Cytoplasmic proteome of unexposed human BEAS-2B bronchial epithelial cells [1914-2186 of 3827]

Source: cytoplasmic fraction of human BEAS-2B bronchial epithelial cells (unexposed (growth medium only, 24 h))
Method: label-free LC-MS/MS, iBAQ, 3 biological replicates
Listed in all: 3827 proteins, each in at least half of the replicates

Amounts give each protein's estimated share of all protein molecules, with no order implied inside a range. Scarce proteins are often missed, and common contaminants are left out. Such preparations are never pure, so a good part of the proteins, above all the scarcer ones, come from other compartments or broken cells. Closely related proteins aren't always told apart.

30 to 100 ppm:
Multidrug resistance-associated protein 1 (ABCC1): usual location: cell membrane and basolateral cell membrane; Lysophosphatidylserine lipase ABHD12 (ABHD12): usual location: endoplasmic reticulum; Protein AHNAK2 (AHNAK2): usual location: nucleus; Rabankyrin-5 (ANKFY1): usual location: cytoplasm and endosome membrane; ADP-ribosylation factor GTPase-activating protein 3 (ARFGAP3): usual location: cytoplasm and Golgi; Outer mitochondrial transmembrane helix translocase (ATAD1): usual location: mitochondrion and peroxisome; Core-binding factor subunit beta (CBFB): usual location: nucleus; CD2-associated protein (CD2AP): usual location: cytoplasm and cytoskeleton; CD44 antigen (CD44): usual location: cell membrane and cell projection; Cyclin-dependent kinase 11B (CDK11B/CDK11A): usual location: cytoplasm and nucleus; Charged multivesicular body protein 6 (CHMP6): usual location: endomembrane system and endosome membrane; COMM domain-containing protein 3 (COMMD3): usual location: cytoplasm and nucleus; Crk-like protein (CRKL); Rootletin (CROCC): usual location: cytoplasm and cytoskeleton; Tyrosine-protein kinase CSK (CSK): usual location: cytoplasm and cell membrane; CWF19-like protein 1 (CWF19L1).
Uncharacterized protein CXorf38 (CXorf38); DAZ-associated protein 1 (DAZAP1): usual location: cytoplasm and nucleus; Dynactin subunit 4 (DCTN4): usual location: cytoplasm and cytoskeleton; DCN1-like protein 1 (DCUN1D1): usual location: nucleus and cytoplasm; ATP-dependent RNA helicase DHX29 (DHX29): usual location: cytoplasm; DnaJ homolog subfamily C member 3 (DNAJC3): usual location: endoplasmic reticulum; Zinc phosphodiesterase ELAC protein 2 (ELAC2): usual location: mitochondrion and nucleus; Elongator complex protein 1 (ELP1): usual location: cytoplasm and nucleus; Band 4.1-like protein 1 (EPB41L1): usual location: cytoplasm and cytoskeleton; Exosome complex component RRP41 (EXOSC4): usual location: cytoplasm and nucleus; Protein FAM114A2 (FAM114A2); Protein FAM98A (FAM98A); Flotillin-2 (FLOT2): usual location: cell membrane and membrane; FUN14 domain-containing protein 2 (FUNDC2): usual location: mitochondrion and nucleus; Glutamine amidotransferase-like class 1 domain-containing protein 3, mitochondrial (GATD3): usual location: mitochondrion; Golgi-specific brefeldin A-resistance guanine nucleotide exchange factor 1 (GBF1): usual location: Golgi and endoplasmic reticulum.
Glutamate--cysteine ligase catalytic subunit (GCLC); Growth hormone-inducible transmembrane protein (GHITM): usual location: mitochondrion; Guanine nucleotide-binding protein G(q) subunit alpha (GNAQ): usual location: cell membrane and Golgi; Golgi integral membrane protein 4 (GOLIM4): usual location: Golgi and endosome membrane; Golgi SNAP receptor complex member 1 (GOSR1): usual location: Golgi; Glutathione S-transferase Mu 1 (GSTM1): usual location: cytoplasm; Histone deacetylase 2 (HDAC2): usual location: nucleus and cytoplasm; Estradiol 17-beta-dehydrogenase 11 (HSD17B11): usual location: endoplasmic reticulum and lipid droplet; 3-keto-steroid reductase/17-beta-hydroxysteroid dehydrogenase 7 (HSD17B7): usual location: endoplasmic reticulum; Heat shock 70 kDa protein 13 (HSPA13): usual location: microsome and endoplasmic reticulum; Immunoglobulin-binding protein 1 (IGBP1): usual location: cytoplasm; Integrin alpha-5 (ITGA5): usual location: cell membrane and cell junction; EKC/KEOPS complex subunit LAGE3 (LAGE3): usual location: cytoplasm and nucleus; Laminin subunit gamma-1 (LAMC1): usual location: secreted and extracellular space; La-related protein 4B (LARP4B): usual location: cytoplasm and cytosol; DNA ligase 1 (LIG1): usual location: nucleus.
Lysophosphatidylcholine acyltransferase 1 (LPCAT1): usual location: endoplasmic reticulum and Golgi; Protein LSM14 homolog A (LSM14A): usual location: cytoplasm and p-body; Mitochondrial assembly of ribosomal large subunit protein 1 (MALSU1): usual location: mitochondrion; Mitogen-activated protein kinase 14 (MAPK14): usual location: cytoplasm and nucleus; Membrane-bound acylglycerophosphatidylinositol O-acyltransferase MBOAT7 (MBOAT7): usual location: endoplasmic reticulum; Neprilysin (MME): usual location: cell membrane; MMS19 nucleotide excision repair protein homolog (MMS19): usual location: nucleus and cytoplasm; rRNA methyltransferase 3, mitochondrial (MRM3): usual location: mitochondrion; Large ribosomal subunit protein mL37 (MRPL37): usual location: mitochondrion; Large ribosomal subunit protein mL38 (MRPL38): usual location: mitochondrion; Large ribosomal subunit protein bL9m (MRPL9): usual location: mitochondrion; Small ribosomal subunit protein uS15m (MRPS15): usual location: mitochondrion; Small ribosomal subunit protein bS1m (MRPS28): usual location: mitochondrion; Large ribosomal subunit protein mL65 (MRPS30): usual location: mitochondrion; Small ribosomal subunit protein mS33 (MRPS33): usual location: mitochondrion; Mitochondrial fission process protein 1 (MTFP1): usual location: mitochondrion.
SH2/SH3 adapter protein NCK1 (NCK1): usual location: cytoplasm and endoplasmic reticulum; Nck-associated protein 1 (NCKAP1): usual location: cell membrane and cell projection; Negative elongation factor B (NELFB): usual location: nucleus; Omega-amidase NIT2 (NIT2): usual location: cytoplasm; RNA-binding protein NOB1 (NOB1): usual location: nucleus; NPC intracellular cholesterol transporter 1 (NPC1): usual location: late endosome membrane and lysosome; Nucleobindin-2 (NUCB2): usual location: Golgi and membrane; Nuclear RNA export factor 1 (NXF1): usual location: nucleus and nucleoplasm; Prenylcysteine oxidase 1-like (PCYOX1L): usual location: secreted; Programmed cell death protein 4 (PDCD4): usual location: nucleus and cytoplasm; Protein pelota homolog (PELO): usual location: cytoplasm; Peroxisomal biogenesis factor 19 (PEX19): usual location: cytoplasm and peroxisome; PHD finger protein 6 (PHF6): usual location: nucleus and nucleolus; PITH domain-containing protein 1 (PITHD1): usual location: cytoplasm; Plexin-B2 (PLXNB2): usual location: cell membrane; GDP-fucose protein O-fucosyltransferase 1 (POFUT1): usual location: endoplasmic reticulum.
Peptidyl-prolyl cis-trans isomerase-like 1 (PPIL1): usual location: nucleus; Serine/threonine-protein phosphatase 2A 56 kDa regulatory subunit delta isoform (PPP2R5D): usual location: cytoplasm and nucleus; 5'-AMP-activated protein kinase catalytic subunit alpha-1 (PRKAA1): usual location: cytoplasm and nucleus; Protein arginine N-methyltransferase 3 (PRMT3): usual location: cytoplasm and cytosol; Pyrroline-5-carboxylate reductase 1, mitochondrial (PYCR1): usual location: mitochondrion; Ras-related protein Rab-3B (RAB3B): usual location: cell membrane and Golgi; Replication factor C subunit 3 (RFC3): usual location: nucleus; Mitochondrial Rho GTPase 1 (RHOT1): usual location: mitochondrion; Mitochondrial Rho GTPase 2 (RHOT2): usual location: mitochondrion; Regulator of microtubule dynamics protein 1 (RMDN1): usual location: cytoplasm and cytoskeleton; Ribonuclease H2 subunit B (RNASEH2B): usual location: nucleus; RNA-binding protein with serine-rich domain 1 (RNPS1): usual location: nucleus and cytoplasm; RNA polymerase II-associated protein 3 (RPAP3); Reticulon-3 (RTN3): usual location: endoplasmic reticulum and Golgi; Protein transport protein Sec24A (SEC24A): usual location: cytoplasmic vesicle and copii-coated vesicle membrane; Actin-histidine N-methyltransferase (SETD3): usual location: cytoplasm and nucleus.
SHC-transforming protein 1 (SHC1): usual location: cytoplasm and cell junction; Choline transporter-like protein 1 (SLC44A1): usual location: cell membrane and mitochondrion; Mothers against decapentaplegic homolog 2 (SMAD2): usual location: cytoplasm and nucleus; Mothers against decapentaplegic homolog 3 (SMAD3): usual location: cytoplasm and nucleus; Survival of motor neuron-related-splicing factor 30 (SMNDC1): usual location: nucleus and cajal body; Synaptosomal-associated protein 23 (SNAP23): usual location: cell membrane and synapse; Sorting nexin-4 (SNX4): usual location: early endosome membrane; SPARC (SPARC): usual location: secreted and extracellular space; SRSF protein kinase 1 (SRPK1): usual location: cytoplasm and nucleus; Serine/arginine-rich splicing factor 11 (SRSF11): usual location: nucleus; Striatin-4 (STRN4): usual location: cytoplasm; Syntaxin-4 (STX4): usual location: cell membrane and cell projection; Syntaxin-5 (STX5): usual location: endoplasmic reticulum and Golgi; Synaptojanin-2-binding protein (SYNJ2BP): usual location: mitochondrion; F-box-like/WD repeat-containing protein TBL1XR1 (TBL1XR1): usual location: nucleus; tRNA (guanine(6)-N(2))-methyltransferase THUMP3 (THUMPD3): usual location: cytoplasm.
Complex I assembly factor TIMMDC1, mitochondrial (TIMMDC1): usual location: mitochondrion; Transmembrane protein 214 (TMEM214): usual location: endoplasmic reticulum; Lamina-associated polypeptide 2, isoform alpha (TMPO): usual location: nucleus and chromosome; Torsin-1A-interacting protein 1 (TOR1AIP1): usual location: nucleus; Tubulin beta-3 chain (TUBB3): usual location: cytoplasm and cytoskeleton; Gamma-tubulin complex component 3 (TUBGCP3): usual location: cytoplasm and cytoskeleton; Ubiquinol-cytochrome c reductase complex assembly factor 2 (UQCC2): usual location: mitochondrion; Deubiquitinating protein VCPIP1 (VCPIP1): usual location: nucleus and cytoplasm; Putative WAS protein family homolog 3 (WASH3P/WASH2P/WASHC1): usual location: early endosome and early endosome membrane; WASH complex subunit 2A (WASHC2A): usual location: early endosome membrane and cell membrane; WD repeat and HMG-box DNA-binding protein 1 (WDHD1): usual location: nucleus and nucleoplasm; Protein archease (ZBTB8OS); Zinc finger CCCH-type antiviral protein 1 (ZC3HAV1): usual location: cytoplasm and nucleus; Zinc finger protein ZPR1 (ZPR1): usual location: nucleus and nucleolus.

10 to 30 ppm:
Aladin (AAAS): usual location: nucleus and nuclear pore complex; Protein AAR2 homolog (AAR2); Actin-like protein 6A (ACTL6A): usual location: nucleus; Axin interactor, dorsalization-associated protein (AIDA); Adenylate kinase isoenzyme 6 (AK6): usual location: cytoplasm and nucleus; Ankyrin repeat and MYND domain-containing protein 2 (ANKMY2): usual location: cell projection and cilium; Rho GTPase-activating protein 18 (ARHGAP18): usual location: cytoplasm; Rho GDP-dissociation inhibitor 2 (ARHGDIB): usual location: cytoplasm and cytosol; ADP-ribosylation factor-like protein 6-interacting protein 4 (ARL6IP4): usual location: nucleus and nucleolus; Damage-control phosphatase ARMT1 (ARMT1); Tyrosine-protein kinase receptor UFO (AXL): usual location: cell membrane; Beta-1,4-galactosyltransferase 1 (B4GALT1): usual location: Golgi and cell membrane; Brain acid soluble protein 1 (BASP1): usual location: cell membrane and cell projection.
Protein bicaudal D homolog 2 (BICD2): usual location: Golgi and cytoplasm; Vesicle transport protein SEC20 (BNIP1): usual location: endoplasmic reticulum and mitochondrion; 18S rRNA (guanine-N(7))-methyltransferase (BUD23): usual location: nucleus and nucleoplasm; Peripheral plasma membrane protein CASK (CASK): usual location: nucleus and cytoplasm; Coiled-coil domain-containing protein 134 (CCDC134): usual location: endoplasmic reticulum and secreted; Coiled-coil domain-containing protein 43 (CCDC43); Cdc42 effector protein 4 (CDC42EP4): usual location: endomembrane system and cytoplasm; CDP-diacylglycerol--inositol 3-phosphatidyltransferase (CDIPT): usual location: endoplasmic reticulum and cell membrane; Charged multivesicular body protein 7 (CHMP7): usual location: cytoplasm and nucleus; CCR4-NOT transcription complex subunit 3 (CNOT3): usual location: cytoplasm and nucleus; COMM domain-containing protein 4 (COMMD4): usual location: cytoplasm and nucleus; Coronin-1C (CORO1C): usual location: cell membrane and cell projection; Beta/gamma crystallin domain-containing protein 1 (CRYBG1).
C-terminal-binding protein 1 (CTBP1): usual location: cytoplasm and nucleus; Dipeptidyl peptidase 1 (CTSC): usual location: lysosome; Probable ATP-dependent RNA helicase DDX17 (DDX17): usual location: nucleus and nucleolus; Enhancer of mRNA-decapping protein 4 (EDC4): usual location: cytoplasm and p-body; Ribosomal RNA small subunit methyltransferase NEP1 (EMG1): usual location: nucleus and nucleolus; Endonuclease domain-containing 1 protein (ENDOD1): usual location: secreted; Endoplasmic reticulum metallopeptidase 1 (ERMP1): usual location: endoplasmic reticulum; rRNA 2'-O-methyltransferase fibrillarin (FBL): usual location: nucleus and nucleolus; F-box only protein 7 (FBXO7): usual location: cytoplasm and nucleus; Four and a half LIM domains protein 2 (FHL2): usual location: cytoplasm and nucleus; FH1/FH2 domain-containing protein 1 (FHOD1): usual location: cytoplasm and cytoskeleton; Peptidyl-prolyl cis-trans isomerase FKBP9 (FKBP9): usual location: endoplasmic reticulum; Lysosomal acid glucosylceramidase (GBA1): usual location: lysosome.
Gem-associated protein 5 (GEMIN5): usual location: nucleus and nucleoplasm; DNA replication complex GINS protein PSF1 (GINS1): usual location: nucleus and chromosome; Golgi apparatus protein 1 (GLG1): usual location: Golgi and cytoplasm; Glycosyltransferase 8 domain-containing protein 1 (GLT8D1): usual location: membrane; Golgi membrane protein 1 (GOLM1): usual location: Golgi; Transcription initiation factor IIA subunit 1 (GTF2A1): usual location: nucleus; HEAT repeat-containing protein 3 (HEATR3); Hexokinase-2 (HK2): usual location: mitochondrion and cytoplasm; Histone PARylation factor 1 (HPF1): usual location: chromosome and nucleus; Protein-S-isoprenylcysteine O-methyltransferase (ICMT): usual location: endoplasmic reticulum; Intraflagellar transport protein 27 homolog (IFT27): usual location: cell projection and cilium; Inosine-5'-monophosphate dehydrogenase 1 (IMPDH1): usual location: cytoplasm and nucleus; Importin-11 (IPO11): usual location: cytoplasm and nucleus.
Ubiquitin-like protein ISG15 (ISG15): usual location: cytoplasm and secreted; Integrin alpha-V (ITGAV): usual location: cell membrane and cell junction; Keratinocyte-associated transmembrane protein 2 (KCT2): usual location: membrane; Kinesin-like protein KIF15 (KIF15): usual location: cytoplasm and cytoskeleton; Kinesin-like protein KIF23 (KIF23): usual location: nucleus and cytoplasm; Serine beta-lactamase-like protein LACTB, mitochondrial (LACTB): usual location: mitochondrion; Endoribonuclease LACTB2 (LACTB2): usual location: mitochondrion; Lamin-B1 (LMNB1): usual location: nucleus; Melanoma-associated antigen D2 (MAGED2); Mitogen-activated protein kinase 3 (MAPK3): usual location: cytoplasm and nucleus; Mitochondrial fission factor (MFF): usual location: mitochondrion and peroxisome; Calcium uptake protein 2, mitochondrial (MICU2): usual location: mitochondrion; Migration and invasion enhancer 1 (MIEN1): usual location: cytoplasm and cytosol.
Protein MIX23 (MIX23); Helicase MOV-10 (MOV10): usual location: cytoplasm and p-body; Large ribosomal subunit protein mL39 (MRPL39): usual location: mitochondrion; Large ribosomal subunit protein mL45 (MRPL45): usual location: mitochondrion; Large ribosomal subunit protein mL62 (MRPL58): usual location: mitochondrion; Diphosphomevalonate decarboxylase (MVD): usual location: cytoplasm; NADH dehydrogenase [ubiquinone] 1 alpha subcomplex subunit 8 (NDUFA8): usual location: mitochondrion; NADH dehydrogenase [ubiquinone] 1 beta subcomplex subunit 11, mitochondrial (NDUFB11): usual location: mitochondrion; NADH dehydrogenase [ubiquinone] iron-sulfur protein 8, mitochondrial (NDUFS8): usual location: mitochondrion; NHL repeat-containing protein 2 (NHLRC2): usual location: cytoplasm and cytosol; Nucleoside diphosphate kinase 3 (NME3): usual location: mitochondrion and cytoplasm; NPC intracellular cholesterol transporter 2 (NPC2): usual location: secreted and endoplasmic reticulum; 5'-nucleotidase domain-containing protein 2 (NT5DC2): usual location: cytoplasm.
Cancer-related nucleoside-triphosphatase (NTPCR); FMR1-interacting protein NUFIP2 (NUFIP2): usual location: nucleus and cytoplasm; Nucleoporin Nup43 (NUP43): usual location: chromosome and centromere; OCIA domain-containing protein 2 (OCIAD2): usual location: endosome and mitochondrion; Protein O-GlcNAcase (OGA): usual location: nucleus and cytoplasm; tRNA N6-adenosine threonylcarbamoyltransferase (OSGEP): usual location: cytoplasm and nucleus; Osteoclast-stimulating factor 1 (OSTF1): usual location: cytoplasm; Deubiquitinase OTUD6B (OTUD6B); Prolyl 3-hydroxylase 3 (P3H3): usual location: endoplasmic reticulum; Propionyl-CoA carboxylase beta chain, mitochondrial (PCCB): usual location: mitochondrion; Peroxisomal membrane protein PEX14 (PEX14): usual location: peroxisome; Prefoldin subunit 1 (PFDN1); Phosphomannomutase 2 (PMM2): usual location: cytoplasm.
Pyridoxine-5'-phosphate oxidase (PNPO); DNA-directed RNA polymerase II subunit RPB2 (POLR2B): usual location: nucleus; DNA-directed RNA polymerase II subunit RPB3 (POLR2C): usual location: nucleus; Protein phosphatase 1B (PPM1B): usual location: cytoplasm and cytosol; Serine/threonine-protein phosphatase 2A 56 kDa regulatory subunit epsilon isoform (PPP2R5E): usual location: cytoplasm; Serine/threonine-protein phosphatase 4 regulatory subunit 1 (PPP4R1); Protein kinase C delta type (PRKCD): usual location: cytoplasm and perinuclear region; Endothelial protein C receptor (PROCR): usual location: membrane; Pre-mRNA-processing-splicing factor 8 (PRPF8): usual location: nucleus; Protein PRRC2C (PRRC2C): usual location: cytoplasm and stress granule; PC4 and SFRS1-interacting protein (PSIP1): usual location: nucleus; Phosphatidylserine synthase 2 (PTDSS2): usual location: endoplasmic reticulum; Prostaglandin E synthase 2 (PTGES2): usual location: Golgi and cytoplasm.
Transcriptional regulator QRICH1 (QRICH1): usual location: nucleus and cytoplasm; Queuine tRNA-ribosyltransferase catalytic subunit 1 (QTRT1): usual location: cytoplasm and mitochondrion; RNA-binding protein 4 (RBM4): usual location: nucleus and nucleolus; Ras-related protein R-Ras2 (RRAS2): usual location: cell membrane and Golgi; RNA 3'-terminal phosphate cyclase (RTCA): usual location: nucleus and nucleoplasm; Retrotransposon Gag-like protein 8A (RTL8A/RTL8B); Reticulon-1 (RTN1): usual location: endoplasmic reticulum and Golgi; RWD domain-containing protein 4 (RWDD4); Spliceosome associated factor 3, U4/U6 recycling protein (SART3): usual location: nucleus and nucleoplasm; Stromal cell-derived factor 2 (SDF2): usual location: secreted; Serine incorporator 1 (SERINC1): usual location: endoplasmic reticulum; Splicing factor 3B subunit 4 (SF3B4): usual location: nucleus; Adapter SH3BGRL (SH3BGRL): usual location: cytoplasm and cytosol.
Nucleotide exchange factor SIL1 (SIL1): usual location: endoplasmic reticulum; Solute carrier family 12 member 2 (SLC12A2): usual location: basolateral cell membrane; Long-chain fatty acid transport protein 4 (SLC27A4): usual location: endoplasmic reticulum; Stromal membrane-associated protein 1 (SMAP1): usual location: cell membrane; U1 small nuclear ribonucleoprotein 70 kDa (SNRNP70): usual location: nucleus and nucleoplasm; U2 small nuclear ribonucleoprotein B'' (SNRPB2): usual location: nucleus; Sorbitol dehydrogenase (SORD): usual location: mitochondrion and cell projection; Protein spinster homolog 1 (SPNS1): usual location: lysosome and mitochondrion; Serine palmitoyltransferase 1 (SPTLC1): usual location: endoplasmic reticulum; Squalene monooxygenase (SQLE): usual location: microsome membrane and endoplasmic reticulum; Serine/arginine repetitive matrix protein 2 (SRRM2): usual location: nucleus; Stromal interaction molecule 1 (STIM1): usual location: cell membrane and endoplasmic reticulum; Syntaxin-binding protein 3 (STXBP3): usual location: cytoplasm and cytosol.
SUN domain-containing protein 2 (SUN2): usual location: nucleus and endosome membrane; Transcription elongation factor SPT5 (SUPT5H): usual location: nucleus; TGF-beta-activated kinase 1 and MAP3K7-binding protein 1 (TAB1): usual location: cytoplasm and cytosol; Antigen peptide transporter 1 (TAP1): usual location: endoplasmic reticulum; FAST kinase domain-containing protein 4 (TBRG4): usual location: mitochondrion; 182 kDa tankyrase-1-binding protein (TNKS1BP1): usual location: nucleus and cytoplasm; Cellular tumor antigen p53 (TP53): usual location: cytoplasm and nucleus; Trophoblast glycoprotein (TPBG): usual location: cell membrane; Nucleoprotein TPR (TPR): usual location: nucleus and nuclear pore complex; Thioredoxin domain-containing protein 15 (TXNDC15): usual location: cell projection and cilium membrane; Ubiquitin-like modifier-activating enzyme 5 (UBA5): usual location: cytoplasm and nucleus; Ubiquitin-associated protein 2 (UBAP2): usual location: nucleus and chromosome; (E3-independent) E2 ubiquitin-conjugating enzyme (UBE2O): usual location: cytoplasm and nucleus.
Ubiquilin-2 (UBQLN2): usual location: cytoplasm and nucleus; Ubiquitin carboxyl-terminal hydrolase 10 (USP10): usual location: cytoplasm and nucleus; Utrophin (UTRN): usual location: postsynaptic cell membrane and cytoplasm; ATP-dependent zinc metalloprotease YME1L1 (YME1L1): usual location: mitochondrion.